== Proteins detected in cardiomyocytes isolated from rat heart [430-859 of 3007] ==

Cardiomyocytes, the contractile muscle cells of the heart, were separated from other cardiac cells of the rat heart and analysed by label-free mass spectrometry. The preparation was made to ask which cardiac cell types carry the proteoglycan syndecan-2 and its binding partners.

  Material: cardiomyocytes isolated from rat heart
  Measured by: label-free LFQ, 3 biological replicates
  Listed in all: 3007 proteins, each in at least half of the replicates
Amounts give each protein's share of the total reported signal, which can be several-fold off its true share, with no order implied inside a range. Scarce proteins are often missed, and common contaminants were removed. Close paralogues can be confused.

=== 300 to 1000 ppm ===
gene name	accession
Acadm	P08503
Acot2	O55171
Actr3	Q4V7C7
Aldh7a1	Q64057
Anxa11	Q5XI77
Anxa4	P55260
Arcn1	Q66H80
Arpc2	P85970
Asah1	Q6P7S1
Atp5me	P29419
Atp5mg	Q6PDU7
Atp6v1a	D4A133
Bag3	Q5U2U8
Bsg	P26453
C1qbp	O35796
Cad	D4A8A0
Cap2	P52481
Capg	Q6AYC4
Capn2	Q07009
Cars1	G3V9K0
Cat	P04762
Cbr1	P47727
Cdc42	Q8CFN2
Cluh	A0A0U1RRV5
Cnn3	P37397
Cnpy2	A0JN30
Col14a1	D3ZZT9
Copb2	O35142
Cope	G3V8Q1
Cox6b1	D3ZD09
Cpt1b	Q63704
Ctps1	B1WC02
Dars1	P15178
Dctn1	P28023
Ddb1	Q9ESW0
Ddt	P80254
Dlst	Q01205
Eci1	P23965
Eif1	B0K008
Eif2s3	P81795
Eif4b	Q5RKG9
Erp44	Q5VLR5
Etf1	Q5U2Q7
Fabp5	P55053
Farsa	Q505J8
Farsb	Q68FT7
Fkbp3	G3V6L9
Flii	Q5RKI5
Fscn1	P85845
Glo1	Q6P7Q4
Gspt1	Q6AYD5
Hba1	P01946
Hmgb1	P63159
Hmgcs1	P17425
Hnrnpab	Q9QX80
Hprt1	P27605
Hsd17b10	O70351
Hspb7	B5DFG4
Hsph1	Q66HA8
Ide	P35559
Ipo9	D4A857
Kars1	Q5XIM7
Khsrp	Q99PF5
Ktn1	D4A4Z9
LOC685596	B2RYS2
Lta4h	P30349
Marcks	P30009
Mars1	D3Z941
Mt-co2	P00406
Myl4	P17209
Nap1l4	Q5U2Z3
Ndufa13	D3ZE15
Ndufa8	A0A0G2JVL6
Ndufa9	Q5BK63
Ndufb10	D4A0T0
Ndufs3	D3ZG43
Nsfl1c	O35987
Nt5c2	D3ZMY7
Oxct1	B2GV06
P56571	P56571
Pa2g4	Q6AYD3
Pbxip1	A2VD12
Pdcd5	D4ADF5
Pdcd6ip	Q9QZA2
Pea15	Q5U318
Pfkl	P30835
Pfkm	Q52KS1
Picalm	O55012
Plec	P30427
Plin3	M0RA08
Plxnb2	D3ZQ57
Ppa1	F7EPH4
Ppp1ca	P62138
Prep	O70196
Prkaca	P27791
Prkcsh	B1WC34
Psma5	P34064
Psma6	P60901
Psmb1	P18421
Psmb6	P28073
Psmc1	P62193
Psmc3	Q63569
Psmc4	Q63570
Psmd13	B0BN93
Psmd3	Q5U2S7
Psmd6	Q6PCT9
Ptges3	P83868
Rab1A	Q6NYB7
Rab2a	F1LP82
Ranbp1	D4A2G9
Rbm3	Q925G0
Rpl10	Q6PDV7
Rpl22l2	D3ZSF9
Rpl24	P83732
Rpl27	P61354
Rpl9	P17077
Rps11	P62282
Rps15	P62845
Rps15a	P62246
Rps16	P62250
Rps28	P62859
Sdhb	P21913
Sh3bgr	D3ZU20
Slc25a11	P97700
Slc25a13	F1LZW6
Sorbs2	O35413
Stat3	P52631
Suclg1	P13086
Tgfb1i1	Q99PD6
Timm44	O35094
Tns1	F1LN42
Trap1	Q5XHZ0
Tuba4a	Q5XIF6
Txnl1	Q920J4
Ubr4	Q2TL32
Uso1	P41542
Usp9x	A0A0G2K2C7
Vwa5a	Q75WE7
Xpo1	Q80U96

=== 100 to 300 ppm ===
gene name	accession
Abce1	D3ZD23
Acaa1a/Acaa1b	P21775
Acaca	P11497
Acad9	B1WC61
Acads	P15651
Aco1	Q63270
Acsf2	Q499N5
Adss	D4AEP0
Ahsa1	B0BN63
Aifm1	Q9JM53
Aimp1	Q4G079
Aimp2	Q32PX2
Ak2	P29410
Ak3	P29411
Akap12	Q5QD51
Akap2	Q5U301
Alb	P02770
Aldh1l2	D3ZTP0
Aldh6a1	Q02253
Aldh9a1	Q9JLJ3
Anp32a	P49911
Anp32e	Q5XIE0
Anxa3	P14669
Anxa7	Q6IRJ7
Ap2a2	P18484
Apex1	P43138
Apobec2	B4F789
Arhgef17	A0A0G2JXT9
Arhgef2	Q5FVC2
Arpc1b	O88656
Atp6v1b2	P62815
Atp6v1e1	Q6PCU2
Atxn10	Q9ER24
Bag6	Q6MG49
Basp1	Q05175
Bcat2	O35854
Bgn	P47853
Blmh	P70645
Cacybp	Q6AYK6
Capns1	Q64537
Caprin1	Q5M9G3
Capza2	Q3T1K5
Capzb	Q5XI32
Carhsp1	Q9WU49
Cast	P27321
Cd36	Q07969
Cdc37	Q63692
Cdh2	Q9Z1Y3
Cfl2	M0RC65
Ciapin1	Q5XID1
Cisd1	B0K020
Cmpk1	Q4KM73
Cnbp	P62634
Col5a1	Q9JI03
Cops4	Q68FS2
Copz1	D4A8T3
Cotl1	B0BNA5
Cox5b	P12075
Cox6c2	P11951
Cpt2	P18886
Crat	Q704S8
Csnk2a1	P19139
Cstb	P01041
Ctnnd1	D3ZZZ9
Cyfip1	D4A8H8
Cyp51a1	Q64654
Dbnl	Q9JHL4
Ddx39b	Q63413
Ddx5	Q6AYI1
Decr1	Q64591
Des	P48675
Dhx15	D3ZD97
Dnm2	P39052
Dpp3	O55096
Dync1li1	Q9QXU8
Dynlrb1	P62628
Dysf	A0A0G2K7B6
Ech1	Q62651
Echs1	P14604
Eci2	Q5XIC0
Ecpas	F1M446
Eea1	F1LUA1
Eif2s2	Q6P685
Eif3b	Q4G061
Eif3c	B5DFC8
Eif3e	Q641X8
Eif3f	D4AC36
Eif3g	Q5RK09
Eif3j	A0JPM9
Eif3l	G3V7G9
Eif3m	D3ZAZ0
Eif5	Q07205
Eif6	Q3KRD8
Elob	P62870
Enah	A0A0G2K6I4
Eno2	P07323
Ero1a	Q8R4A1
Erp29	P52555
Esd	B0BNE5
Esyt1	Q9Z1X1
Exoc4	Q62824
Fbln2	G3V6X1
Fermt2	Q5XI19
Fkbp2	D3ZZR9
Fkbp9	Q66H94
G3bp1	D3ZYS7
Gaa	M0R544
Galk1	Q5RKH2
Gart	G3V918
Gfm1	Q07803
Gfpt1	P82808
Glg1	Q62638
Glrx3	Q9JLZ1
Gmpr	Q9Z244
Gmps	Q4V7C6
Gnai2	P04897
Gnb1	P54311
Gnb2	P54313
Grpel1	P97576
Gstm2	P08010
Gys1	A2RRU1
H1-4	P15865
H2aj	A9UMV8
Hadh	Q9WVK7
Hars1	Q4QQV4
Hexb	Q6AXR4
Hip1	G3V8Y8
Hnrnpa1	P04256
Hnrnpa2b1	A7VJC2
Hnrnpf	Q794E4
Hnrnpu	Q6IMY8
Hsd17b4	P97852
Hspg2	F1LTJ5
Htra1	Q9QZK5
Iars2	A0A0G2K261
Idh1	P41562
Idh3g	P41565
ifitm3	P26376
Ilk	Q99J82
Impdh2	E9PU28
Ipo4	D4A2D7
Itga5	A0A0G2K1E2
Itga7	Q63258
Itgav	F1LZX9
Itpa	D3ZW55
Ivd	P12007
Jup	Q6P0K8
Klc1	P37285
Kpna2	Q6P6T9
Lamb1	D3ZQN7
Ldlr	P35952
Lgals3	P08699
Lman1	A0A0G2JXC1
Lman2	B0BNG3
Lmcd1	Q6AYF2
Lnpep	P97629
LOC683884	D3ZF13
Lrrc47	F1LT49
Lypla1	P70470
Map1b	P15205
Map2k1	Q01986
Mapk1	P63086
Mapre1	Q66HR2
Mcam	Q9EPF2
Mcm7	Q6AYN8
Me1	P13697
Mrpl12	D3ZXF9
Mtap	A0A0G2K583
Mtch2	A0A0G2K459
Mthfd1	P27653
Mthfd1l	B2GUZ3
Mtpn	P62775
Mybbp1a	O35821
Nans	B1WC26
Nasp	Q66HD3
Ncam1	P13596
Ndufa5	Q63362
Ndufb9	B2RYW3
Ndufs2	Q641Y2
Ndufs4	Q5XIF3
Ndufs8	B0BNE6
Nedd8	Q71UE8
Niban1	Q9ESN0
Nipsnap2	Q5RK08
Nit2	Q497B0
Nmt1	Q8K1Q0
Nppa	P01161
Nsdhl	Q5PPL3
Nucb1	Q63083
Nudc	Q63525
Obscn	A0A0G2JUP3
Obsl1	D3ZZ80
Ola1	A0JPJ7
Opa1	Q2TA68
P3h1	Q9R1J8
P4ha2	A0A0G2JYL4
Pabpc4	G3V9N0
Pafah1b2	O35264
Pak2	Q64303
Pam	P14925
Parva	Q9HB97
Parvb	D3ZKG5
Pgls	P85971
Pitrm1	A0A0G2K6D5
Plaa	P54319
Plod3	Q5U367
Pmpca	P20069
Por	P00388
Ppid	Q6DGG0
Ppp1r7	Q5HZV9
Ppp2ca	P63331
Ppp2r2a	P36876
Prmt1	Q63009
Psma4	P21670
Psmb5	P28075
Psmd12	Q5XIC6
Psmd4	O88321
Psmd5	G3V8G2
Psmd8	F1LMQ3
Psme2	Q63798
Ptbp1	Q00438
Ptgr1	P97584
Ptma	P06302
Ptpn11	P41499
Pycr3	Q5PQJ6
Qars1	Q66H61
Rab10	P35281
Rab14	P61107
Rab6a	Q9WVB1
Rac1	Q6RUV5
Rad23b	Q4KMA2
Rangap1	F1MAA5
Rcn3	I6L9G5
Rhoa	P61589
Rpl13a	P35427
Rpl18a	P62718
Rpl19	P84100
Rpl23	P62832
Rpl31	P62902
Rpl35	P17078
Rpl36	P39032
Rps17	P04644
Rps27	Q71TY3
Rsu1	D4A8F2
Rtcb	Q6AYT3
Rtraf	F7EMB2
Ruvbl1	P60123
S100a11	Q6B345
Sar1a	Q6AY18
Scfd1	Q62991
Sec23a	B5DFC3
Slc25a12	F1LX07
Slc8a1	Q01728
Smpx	Q925F0
Sod2	P07895
Srm	Q99MI5
Srp68	B2RYI2
Srprb	Q4FZX7
Ssr4	Q07984
St13	P50503
Stmn1	P13668
Strap	Q5XIG8
Stt3a	B4F7C9
Suclg2	F1LPV8
Surf4	Q7TP91
Taldo1	Q9EQS0
Tardbp	I6L9G6
Tfg	Q6AYR1
Thbs1	A0A0G2JV24
Timm13	P62076
Timm50	D3ZJX5
Tmed9	Q5I0E7
Tnnc1	Q4PP99
Tnpo1	F1LQP9
Tpd52l2	Q6PCT3
Trim28	O08629
Tsn	Q71SY3
Tubb2b	Q3KRE8
Txnrd1	O89049
Uap1	D3ZF39
Ube2d3/Ube2d2	P61078
Ube2v1	D3ZFY8
Uchl1	Q00981
Ugp2	Q4V8I9
Umps	Q4QQS7
Usp14	A0A0G2JVV5
Usp48	Q76LT8
Vapa	Q9Z270
Vat1	Q3MIE4
Vdac3	Q9R1Z0
Vps29	B2RZ78